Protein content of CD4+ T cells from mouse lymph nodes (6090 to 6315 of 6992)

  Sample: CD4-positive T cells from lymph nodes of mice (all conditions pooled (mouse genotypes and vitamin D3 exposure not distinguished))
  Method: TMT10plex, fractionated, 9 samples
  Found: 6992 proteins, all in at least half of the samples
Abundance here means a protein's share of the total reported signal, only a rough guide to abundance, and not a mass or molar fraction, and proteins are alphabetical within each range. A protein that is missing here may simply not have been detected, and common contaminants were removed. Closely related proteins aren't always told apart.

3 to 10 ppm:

| gene | protein |
| --- | --- |
| Abca3 | Phospholipid-transporting ATPase ABCA3 |
| Abcb6 | ATP-binding cassette sub-family B member 6 |
| Acbd5 | Acyl-CoA-binding domain-containing protein 5 |
| Acp2 | Lysosomal acid phosphatase |
| Aff4 | AF4/FMR2 family member 4 |
| Agpat2 | 1-acyl-sn-glycerol-3-phosphate acyltransferase beta |
| Ahr | Aryl hydrocarbon receptor |
| Akirin2 | Akirin-2 |
| Alg10b | Dol-P-Glc:Glc(2)Man(9)GlcNAc(2)-PP-Dol alpha-1,2-glucosyltransferase |
| Alkbh2 | DNA oxidative demethylase ALKBH2 |
| Ambra1 | Activating molecule in BECN1-regulated autophagy protein 1 |
| Anapc10 | Anaphase-promoting complex subunit 10 |
| Ankib1 | Ankyrin repeat and IBR domain-containing protein 1 |
| Ap4m1 | AP-4 complex subunit mu-1 |
| Ap4s1 | AP-4 complex subunit sigma-1 |
| Ap5z1 | AP-5 complex subunit zeta-1 |
| Apom | Apolipoprotein M |
| Appbp2 | Amyloid protein-binding protein 2 |
| Arhgap26 | Rho GTPase-activating protein 26 |
| Arrdc1 | Arrestin domain-containing protein 1 |
| Asf1b | Histone chaperone ASF1B |
| Asxl1 | Polycomb group protein ASXL1 |
| Asxl2 | Putative Polycomb group protein ASXL2 |
| Atg16l2 | Protein Atg16l2 |
| Atp6v0a1 | V-type proton ATPase 116 kDa subunit a 1 |
| B3galt6 | Beta-1,3-galactosyltransferase 6 |
| Bcorl1 | BCL-6 corepressor-like protein 1 |
| Bicral | BRD4-interacting chromatin-remodeling complex-associated protein-like |
| Bloc1s3 | Biogenesis of lysosome-related organelles complex 1 subunit 3 |
| Bltp3b | Bridge-like lipid transfer protein family member 3B |
| Borcs5 | BLOC-1-related complex subunit 5 |
| Btbd9 | BTB/POZ domain-containing protein 9 |
| C1galt1c1 | C1GALT1-specific chaperone 1 |
| Cab39l | Calcium-binding protein 39-like |
| Casp9 | Caspase-9 |
| Castor1/Castor2 | Cytosolic arginine sensor for mTORC1 subunit 1 |
| Cav1/Cav3 | Caveolin-1 |
| Cbfa2t2 | Protein CBFA2T2 |
| Ccdc91 | Coiled-coil domain-containing protein 91 |
| Ccnc | Cyclin-C |
| Cd226 | CD226 antigen |
| Cdc26 | Anaphase-promoting complex subunit CDC26 |
| Cdc42ep4 | Cdc42 effector protein 4 |
| Cep128 | Centrosomal protein of 128 kDa |
| Cep20 | Centrosomal protein 20 |
| Cep44 | Centrosomal protein of 44 kDa |
| Cinp | Cyclin-dependent kinase 2-interacting protein |
| Cmc2 | COX assembly mitochondrial protein 2 homolog |
| Cpap | Centrosomal P4.1-associated protein |
| Cpm | Carboxypeptidase M |
| Crtc1 | CREB-regulated transcription coactivator 1 |
| Crtc3 | CREB-regulated transcription coactivator 3 |
| Ctdsp1 | Carboxy-terminal domain RNA polymerase II polypeptide A small phosphatase 1 |
| Ddhd2 | Triacylglycerol hydrolase DDHD2 |
| Ddx11 | ATP-dependent DNA helicase DDX11 |
| Dennd6a | Protein DENND6A |
| Derl2/Derl3 | Derlin-2 |
| Dgkd | Diacylglycerol kinase delta |
| Dhdds | Dehydrodolichyl diphosphate synthase complex subunit Dhdds |
| Dipk1a | Divergent protein kinase domain 1A |
| Dusp11 | RNA/RNP complex-1-interacting phosphatase |
| Ece1 | Endothelin-converting enzyme 1 |
| Edem1 | ER degradation-enhancing alpha-mannosidase-like protein 1 |
| Engase | Cytosolic endo-beta-N-acetylglucosaminidase |
| Entpd6 | Ectonucleoside triphosphate diphosphohydrolase 6 |
| Epcam | Epithelial cell adhesion molecule |
| Eppk1 | Epiplakin |
| Epsti1 | Epithelial-stromal interaction protein 1 |
| Fabp4 | Fatty acid-binding protein, adipocyte |
| Fam168b | Myelin-associated neurite-outgrowth inhibitor |
| Fam169b | Protein FAM169B |
| Fam177a1 | Protein FAM177A1 |
| Fbxo11 | F-box only protein 11 |
| Fbxo9 | F-box only protein 9 |
| Flcn | Folliculin |
| Foxo3 | Forkhead box protein O3 |
| Galt | Galactose-1-phosphate uridylyltransferase |
| Gfod1 | Glucose-fructose oxidoreductase domain-containing protein 1 |
| Gga2 | ADP-ribosylation factor-binding protein GGA2 |
| Ggnbp2 | Gametogenetin-binding protein 2 |
| Gls2 | Glutaminase liver isoform, mitochondrial |
| Gm6710 | Predicted gene 14391 |
| Gtdc1 | tRNA-queuosine alpha-mannosyltransferase |
| Gypc | Glycophorin-C |
| Haao | 3-hydroxyanthranilate 3,4-dioxygenase |
| Hivep1 | Zinc finger protein 40 |
| Hmgcr | 3-hydroxy-3-methylglutaryl-coenzyme A reductase |
| Hpdl | 4-hydroxyphenylpyruvate dioxygenase-like protein |
| Hps1 | BLOC-3 complex member HPS1 |
| Hras | GTPase HRas |
| Idua | Alpha-L-iduronidase |
| Iqsec1 | IQ motif and SEC7 domain-containing protein 1 |
| Irf1 | Interferon regulatory factor 1 |
| Itgae | Integrin alpha-E |
| Itgb1bp1 | Integrin beta-1-binding protein 1 |
| Kat14 | Cysteine-rich protein 2-binding protein |
| Kdm6b | Lysine-specific demethylase 6B |
| Klhl11 | Kelch-like protein 11 |
| Kremen2 | Kremen protein 2 |
| Laptm5 | Lysosomal-associated transmembrane protein 5 |
| Larp1b |  |
| Lat | Linker for activation of T-cells family member 1 |
| Lcor | Ligand dependent nuclear receptor corepressor |
| Ldb1 | LIM domain-binding protein 1 |
| Lpgat1 | Acyl-CoA:lysophosphatidylglycerol acyltransferase 1 |
| Lrrc1 | Leucine-rich repeat-containing protein 1 |
| Mapre3 | Microtubule-associated protein RP/EB family member 3 |
| Mbd4 | Methyl-CpG-binding domain protein 4 |
| Mcm9 | DNA helicase MCM9 |
| Mcub | Calcium uniporter regulatory subunit MCUb, mitochondrial |
| Med7 | Mediator of RNA polymerase II transcription subunit 7 |
| Mettl15 | 12S rRNA N(4)-cytidine methyltransferase METTL15 |
| Mettl17 | Ribosome assembly protein METTL17, mitochondrial |
| Mettl27 | Methyltransferase like 27 |
| Mfsd1 | Lysosomal dipeptide transporter MFSD1 |
| Mier3 | Mesoderm induction early response protein 3 |
| Milr1 | Allergin-1 |
| Mindy1 | Ubiquitin carboxyl-terminal hydrolase MINDY-1 |
| Mmrn1 | Multimerin-1 |
| Mpo | Myeloperoxidase |
| Mpp2 | MAGUK p55 subfamily member 2 |
| Mrm1 | rRNA methyltransferase 1, mitochondrial |
| Mtnd5 | NADH-ubiquinone oxidoreductase chain 5 |
| Mus81 | Structure-specific endonuclease subunit MUS81 |
| Mybl2 | Myb-related protein B |
| Naf1 | H/ACA ribonucleoprotein complex non-core subunit NAF1 |
| Ncam1 | Neural cell adhesion molecule 1 |
| Ncoa1 | Nuclear receptor coactivator 1 |
| Ncoa7 | Nuclear receptor coactivator 7 |
| Nfyb | Nuclear transcription factor Y subunit beta |
| Nmnat3 | Nicotinamide/nicotinic acid mononucleotide adenylyltransferase 3 |
| Nr2c2ap | Nuclear receptor 2C2-associated protein |
| Nudt7 | Peroxisomal coenzyme A diphosphatase NUDT7 |
| Optn | Optineurin |
| Pcgf1 | Polycomb group RING finger protein 1 |
| Pdxp | Chronophin |
| Pex13 | Peroxisomal membrane protein PEX13 |
| Pgs1 | CDP-diacylglycerol--glycerol-3-phosphate 3-phosphatidyltransferase, mitochondrial |
| Phykpl | 5-phosphohydroxy-L-lysine phospho-lyase |
| Pitpnm2 | Membrane-associated phosphatidylinositol transfer protein 2 |
| Pknox1 | Homeobox protein PKNOX1 |
| Plekha1 | Pleckstrin homology domain-containing family A member 1 |
| Plekhg2 | Pleckstrin homology domain-containing family G member 2 |
| Poc5 | Centrosomal protein POC5 |
| Primpol | DNA-directed primase/polymerase protein |
| Psen1 | Presenilin-1 |
| Ptdss1 | Phosphatidylserine synthase 1 |
| Ptdss2 | Phosphatidylserine synthase 2 |
| Ptgr1 | Prostaglandin reductase 1 |
| Ptp4a3 | Protein tyrosine phosphatase type IVA 3 |
| Q8BGC1 | UPF0489 protein C5orf22 homolog |
| Q9D7E4 | UPF0449 protein C19orf25 homolog |
| Qser1 | Glutamine and serine-rich protein 1 |
| Rab32 | Ras-related protein Rab-32 |
| Rab33b | Ras-related protein Rab-33B |
| Rbis | Ribosomal biogenesis factor |
| Rbm43 | RNA-binding protein 43 |
| Rmi1 | RecQ-mediated genome instability protein 1 |
| Rufy3 | Protein RUFY3 |
| Sbno2 | Protein strawberry notch homolog 2 |
| Scai | Protein SCAI |
| Sdhaf1 | Succinate dehydrogenase assembly factor 1, mitochondrial |
| Sema7a | Semaphorin-7A |
| Senp5 | Sentrin-specific protease 5 |
| Setdb2 | Histone-lysine N-methyltransferase SETDB2 |
| Sf3b5 | Splicing factor 3B subunit 5 |
| Sfxn2 | Sideroflexin-2 |
| Shkbp1 | SH3KBP1-binding protein 1 |
| Slc25a32 | Solute carrier family 25 member 32 |
| Slc6a9 | Sodium- and chloride-dependent glycine transporter 1 |
| Slc7a3 | Cationic amino acid transporter 3 |
| Slc9a1 | Sodium/hydrogen exchanger 1 |
| Slc9b2 | Sodium/hydrogen exchanger 9B2 |
| Smyd4 | Protein-lysine N-methyltransferase SMYD4 |
| Snap47 | Synaptosomal-associated protein 47 |
| Sntb1 | Beta-1-syntrophin |
| Snx30 | Sorting nexin-30 |
| Spry1 | Protein sprouty homolog 1 |
| Srebf2 | Sterol regulatory element-binding protein 2 |
| Stard3nl | STARD3 N-terminal-like protein |
| Stard7 | StAR-related lipid transfer protein 7, mitochondrial |
| Steap3 | Metalloreductase STEAP3 |
| Stk16 | Serine/threonine-protein kinase 16 |
| Tab2 | TGF-beta-activated kinase 1 and MAP3K7-binding protein 2 |
| Taf1b | TATA box-binding protein-associated factor RNA polymerase I subunit B |
| Tango6 | Transport and Golgi organization protein 6 homolog |
| Tcp11l2 | T-complex protein 11-like protein 2 |
| Tet2 | Methylcytosine dioxygenase TET2 |
| Tfap4 | Activator protein 4 |
| Tgfbr2 | TGF-beta receptor type-2 |
| Timmdc1 | Complex I assembly factor TIMMDC1, mitochondrial |
| Tmed8 | Protein TMED8 |
| Tmem164 | Transmembrane protein 164 |
| Tmem201 | Transmembrane protein 201 |
| Tmem260 | Protein O-mannosyl-transferase TMEM260 |
| Tmem68 | DGAT1/2-independent enzyme synthesizing storage lipids |
| Tmem9b | Transmembrane protein 9B |
| Tnrc6a | Trinucleotide repeat-containing gene 6A protein |
| Topors | E3 ubiquitin-protein ligase Topors |
| Tprn | Taperin |
| Trim26 | Tripartite motif-containing protein 26 |
| Trim35 | E3 ubiquitin-protein ligase TRIM35 |
| Tspan31 | Tetraspanin-31 |
| Tti2 | TELO2-interacting protein 2 |
| Tube1 | Tubulin epsilon chain |
| Txndc11 | Thioredoxin domain-containing protein 11 |
| Ube2j2 | Ubiquitin-conjugating enzyme E2 J2 |
| Ubiad1 | UbiA prenyltransferase domain-containing protein 1 |
| Uqcc5 | Ubiquinol-cytochrome c reductase complex assembly factor 5 |
| Usp11 | Ubiquitin carboxyl-terminal hydrolase 11 |
| Usp22 | Ubiquitin carboxyl-terminal hydrolase 22 |
| Usp28 | Ubiquitin carboxyl-terminal hydrolase 28 |
| Vgll4 | Transcription cofactor vestigial-like protein 4 |
| Wdr20 | WD repeat-containing protein 20 |
| Wrap53 | Telomerase Cajal body protein 1 |
| Xrcc4 | DNA repair protein XRCC4 |
| Yeats2 | YEATS domain-containing protein 2 |
| Yju2b | Probable splicing factor YJU2B |
| Zdhhc17 | Palmitoyltransferase ZDHHC17 |
| Zfp141 | Zinc finger protein 141 |
| Zfp266 | Zinc finger protein 266 |
| Zfp275 | Zinc finger protein 275 |
| Zkscan1 | Zinc finger protein with KRAB and SCAN domains 1 |
| Zmat3 | Zinc finger matrin-type protein 3 |
| Znf219 | Zinc finger protein 219 |
| Znf319 | Zinc finger protein 319 |